Mus musculus Transmembrane protein 33 (Tmem33) (entries 1 to 163 of 326)

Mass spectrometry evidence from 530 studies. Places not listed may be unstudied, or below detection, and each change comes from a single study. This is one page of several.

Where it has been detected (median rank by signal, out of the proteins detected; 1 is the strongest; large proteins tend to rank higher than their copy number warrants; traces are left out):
- liver-recruited macrophages	no. 510 of 4600 (1 study)
- spinal cord stem cell cultures	no. 730 of 7700 (1 study)
- intestinal crypt (Paneth cell-enriched)	no. 280 of 1000 (1 study)
- cultured microglia	no. 770 of 7000 (1 study)
- MEF cells	no. 780 of 5100 (1 study)
- kidney tubules	no. 900 of 6100 (2 studies, 850 to 960)
- microglia	no. 910 of 6000 (9 studies, middle half 790 to 1800)
- alveolar macrophages	no. 760 of 4000 (1 study)
- intestinal villus	no. 390 of 1000 (1 study)
- pancreatic islets	no. 1100 of 8400 (3 studies, 790 to 2900)
- gonadal white adipocytes	no. 1100 of 7600 (1 study)
- Neuro-2a cells	no. 920 of 5200 (4 studies, 380 to 2200)
- natural killer cells	no. 860 of 4600 (1 study)
- nucleus pulposus	no. 840 of 4300 (1 study)
- BMA3.1A7 cells	no. 970 of 5500 (1 study)
- gastric epithelial cells	no. 870 of 4400 (1 study)
- spinal cord macrophages	no. 1200 of 8400 (1 study)
- peritoneal macrophages	no. 1100 of 6800 (1 study)
- J774A.1 cells	no. 1100 of 5900 (1 study)
- bEnd.3 cells	no. 1000 of 5300 (2 studies, 620 to 1400)
- small intestine epithelium	no. 920 of 4200 (2 studies, 890 to 950)
- rod photoreceptors	no. 460 of 1100 (1 study)
- intestinal organoids	no. 1000 of 5300 (2 studies, 870 to 1200)
- hippocampal neurons	no. 1200 of 7300 (2 studies, 970 to 1500)
- pancreas	no. 1300 of 7400 (2 studies, 1200 to 1300)
- lymph node fibroblastic reticular cells	no. 790 of 2800 (1 study)
- kidney glomerulus	no. 1400 of 8800 (1 study)
- hematopoietic progenitor cells	no. 1200 of 6600 (1 study)
- ileum	no. 1200 of 6100 (1 study)
- calvarial osteoblasts	no. 1100 of 4800 (1 study)
- small intestine	no. 1300 of 6900 (1 study)
- brain endothelial cells	no. 1100 of 4900 (4 studies, 450 to 1400)
- midbrain	no. 1100 of 5100 (1 study)
- subcutaneous adipose tissue	no. 1500 of 8700 (1 study)
- immortalized bone marrow-derived macrophages	no. 1200 of 5700 (2 studies, 1100 to 1300)
- MIN6 cells	no. 1200 of 5600 (2 studies, 930 to 1500)
- AML12 cells	no. 1100 of 4100 (3 studies, 1000 to 1600)
- cerebellum	no. 1300 of 6000 (5 studies, 1100 to 2100)
- lung tumor	no. 1300 of 5500 (1 study)
- intestinal smooth muscle	no. 530 of 960 (1 study)
- NCU10K cells	no. 1100 of 3600 (1 study)
- Paneth cells	no. 1200 of 4600 (1 study)
- hepatocytes	no. 1400 of 6600 (3 studies, 960 to 1800)
- thoracic aorta	no. 1600 of 7900 (1 study)
- adipose tissue	no. 1400 of 6500 (1 study)
- aortic root	no. 920 of 2400 (1 study)
- glomeruli	no. 1900 of 9700 (1 study)
- primary myoblasts	no. 1400 of 5000 (2 studies)
- proximal colon	no. 1500 of 5900 (1 study)
- spinal cord neural stem cells	no. 1400 of 5400 (1 study)
- intestinal epithelial cells	no. 1700 of 7300 (1 study)
- lens fiber cells	no. 950 of 2300 (1 study)
- forebrain excitatory neurons	no. 1400 of 4700 (1 study)
- hepatoma cells	no. 1800 of 8600 (1 study)
- primary neurons	no. 1900 of 9200 (1 study)
- jejunum	no. 1500 of 5400 (3 studies, 1100 to 1800)
- IMG microglial cells	no. 1800 of 7700 (2 studies, 1700 to 1900)
- LM3 cells	no. 1500 of 5800 (1 study)
- kidney	no. 1500 of 5100 (23 studies, middle half 1200 to 1700)
- ovary	no. 1700 of 6900 (2 studies, 1600 to 1800)
- CD8+ T cells	no. 1700 of 6700 (10 studies, middle half 1500 to 2200)
- embryonic fibroblasts	no. 1500 of 5000 (23 studies, middle half 1000 to 2500)
- quadriceps muscle	no. 1400 of 4700 (2 studies)
- cortex	no. 1500 of 5400 (2 studies, 910 to 2200)
- Paneth cells (Mus musculus with Salmonella enterica)	no. 1400 of 4600 (1 study)
- splenic red pulp macrophages	no. 1700 of 6400 (1 study)
- dorsal root ganglion	no. 1900 of 7900 (3 studies, 1300 to 2600)
- sperm	no. 1400 of 4200 (3 studies, 1300 to 2200)
- brainstem	no. 1500 of 5000 (2 studies, 950 to 2000)
- 3T3-L1 adipocytes	no. 1100 of 3000 (1 study)
- bone marrow-derived macrophages	no. 1700 of 6100 (9 studies, middle half 1200 to 2300)
- stomach	no. 1900 of 7700 (3 studies, 1500 to 2000)
- Hoxb8 progenitor cells	no. 1500 of 4800 (1 study)
- lung	no. 1700 of 6300 (14 studies, middle half 1300 to 2100)
- distal colon	no. 1700 of 6000 (1 study)
- superior mesenteric artery	no. 1100 of 2400 (1 study)
- cytotoxic T cells	no. 1700 of 6600 (5 studies, 1400 to 4500)
- activated B cells	no. 1900 of 7800 (2 studies)
- thymus	no. 1900 of 7800 (3 studies, 1900 to 2800)
- lung neutrophils	no. 1400 of 4000 (2 studies, 1200 to 1500)
- RAW264.7 cells	no. 1600 of 5300 (3 studies, 850 to 1800)
- pancreatic cancer organoids	no. 1600 of 5100 (1 study)
- testis	no. 1700 of 6200 (6 studies, 1000 to 4900)
- liver	no. 1600 of 5100 (72 studies, middle half 1200 to 2000)
- corpus callosum	no. 1600 of 5100 (2 studies)
- BV-2 cells	no. 1800 of 6200 (3 studies, 1300 to 2900)
- Hoxb8-derived neutrophils	no. 1400 of 3900 (1 study)
- spleen	no. 1900 of 7000 (10 studies, middle half 1600 to 2700)
- epididymal white adipose tissue	no. 1900 of 6700 (2 studies, 1700 to 2000)
- C2C12 myotubes	no. 1400 of 3800 (3 studies, 830 to 1400)
- tail tendon	no. 1100 of 2300 (1 study)
- aorta	no. 1600 of 4600 (2 studies, 900 to 2200)
- head	no. 1800 of 5800 (1 study)
- small cell lung cancer cells	no. 1800 of 5700 (1 study)
- spinal cord	no. 1700 of 5300 (2 studies, 880 to 2500)
- CLU177 cells	no. 1500 of 4100 (1 study)
- cancer-associated fibroblasts	no. 1800 of 5500 (1 study)
- C2C12 cells	no. 1800 of 6100 (2 studies, 1200 to 2500)
- immortalized macrophages	no. 1700 of 4900 (1 study)
- cardiac outflow tract	no. 1900 of 6200 (1 study)
- bone marrow	no. 2100 of 7600 (2 studies, 1600 to 2600)
- mixed forebrain culture	no. 1400 of 3300 (1 study)
- cortical cultures	no. 1600 of 4200 (1 study)
- retina	no. 1600 of 4500 (9 studies, middle half 1500 to 1700)
- intestine	no. 2100 of 7600 (3 studies, 1700 to 3500)
- inhibitory forebrain neurons	no. 1500 of 3800 (1 study)
- somites	no. 2100 of 7500 (1 study)
- cortical neurons	no. 1900 of 5800 (6 studies, 960 to 5400)
- GT1-7 cells	no. 1500 of 3700 (1 study)
- gonadal adipose tissue	no. 2000 of 6400 (1 study)
- NIH-3T3 cells	no. 1700 of 4900 (5 studies, 1300 to 2300)
- neuroblastoma tumor	no. 2300 of 8200 (2 studies, 1600 to 2900)
- T cells	no. 2000 of 6800 (2 studies, 1400 to 2600)
- pancreatic cancer cells	no. 2100 of 7100 (1 study)
- embryonic stem cells	no. 1800 of 5300 (15 studies, middle half 1400 to 3000)
- Pfa1 cells	no. 1600 of 4100 (1 study)
- cerebral cortex	no. 2100 of 6600 (9 studies, middle half 2000 to 2700)
- Pfa1 embryonic fibroblasts	no. 1100 of 1900 (1 study)
- brown adipose tissue	no. 1700 of 4600 (7 studies, 1300 to 2600)
- podocytes	no. 1900 of 5500 (2 studies, 1400 to 2300)
- Hepa 1-6 cells	no. 2000 of 6100 (2 studies, 1900 to 2100)
- bone marrow inflammatory monocytes	no. 2100 of 6700 (1 study)
- hypothalamus	no. 2100 of 6700 (4 studies, 870 to 3100)
- bone marrow-derived macrophages (Mus musculus with Mycobacterium avium)	no. 1200 of 2100 (1 study)
- alveolar type 2 cells	no. 1600 of 3700 (1 study)
- blood basophils	no. 1600 of 3700 (1 study)
- prostate	no. 1400 of 3100 (2 studies)
- cerebral microvessels	no. 1300 of 2300 (1 study)
- tibialis anterior muscle	no. 1400 of 3000 (1 study)
- MPC3 cells	no. 1300 of 2500 (1 study)
- hippocampal slice culture	no. 1100 of 1700 (1 study)
- brain	no. 2000 of 5800 (31 studies, middle half 1600 to 2800)
- visceral adipose tissue	no. 2100 of 6400 (2 studies, 1500 to 2700)
- cortical cultures (Mus musculus with Human alphaherpesvirus 1)	no. 1700 of 4100 (1 study)
- NSC-34 cells	no. 2100 of 6300 (1 study)
- preosteoclasts	no. 2000 of 5600 (1 study)
- peritoneal mast cells	no. 1900 of 4700 (1 study)
- paw skin	no. 2300 of 6900 (2 studies)
- blood myeloid cells	no. 2200 of 6000 (1 study)
- granulosa cells	no. 1600 of 3200 (1 study)
- hippocampus	no. 1800 of 4300 (30 studies, middle half 1600 to 2400)
- skin fibroblasts	no. 2100 of 5400 (1 study)
- subcutaneous white adipose tissue	no. 2200 of 6100 (3 studies, 1700 to 2300)
- glomerular endothelial cells	no. 1800 of 4000 (1 study)
- lung fibroblasts	no. 2400 of 7100 (1 study)
- colon epithelial cells	no. 1900 of 4700 (5 studies, 1200 to 5200)
- Y1 cells	no. 1700 of 3400 (1 study)
- skeletal muscle	no. 1800 of 4200 (6 studies, 550 to 2700)
- round spermatids	no. 2200 of 6100 (2 studies, 1700 to 2700)
- fibroblasts	no. 2300 of 6400 (2 studies, 2100 to 2500)
- AML cells	no. 2200 of 5600 (1 study)
- anterior presomitic mesoderm	no. 2600 of 7500 (1 study)
- reprogrammed hepatocytes	no. 1800 of 3800 (1 study)
- bone marrow neutrophils	no. 1800 of 3700 (2 studies, 1300 to 2300)
- embryonic cerebral cortex	no. 2300 of 6200 (2 studies, 1300 to 3400)
- N9 microglia	no. 2400 of 6300 (1 study)
- colon	no. 1700 of 3300 (10 studies, middle half 1500 to 1900)
- Th17 cells	no. 1700 of 3100 (1 study)
- lens	no. 1700 of 3100 (2 studies)
- bone marrow-derived dendritic cells	no. 1700 of 3200 (1 study)
- primary hepatocytes	no. 2100 of 4900 (2 studies, 1100 to 3100)
- Ba/F3 cells	no. 2100 of 4900 (3 studies, 1600 to 2500)
- triceps brachii muscle	no. 1400 of 2000 (1 study)